== Bos taurus Bifunctional methylenetetrahydrofolate dehydrogenase/cyclohydrolase, mitochondrial (MTHFD2) [Q0P5C2] ==

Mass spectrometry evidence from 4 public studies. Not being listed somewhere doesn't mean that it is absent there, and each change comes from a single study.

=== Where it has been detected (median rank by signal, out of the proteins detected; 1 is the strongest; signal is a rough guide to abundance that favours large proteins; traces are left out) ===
myoblasts — #620 of 4800 (1 study)
MDBK cells — #1100 of 3100 (1 study)
MDBK cells (Bos taurus with Caprine alphaherpesvirus 1) — #1100 of 3100 (1 study)
blastocyst — #1100 of 2200 (2 studies, 880 to 1300)

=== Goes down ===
conventional differentiation medium vs undifferentiated myoblasts in myoblast medium, in primary bovine myoblast lines derived from skeletal muscle and expanded in culture: 1.6x (n=2)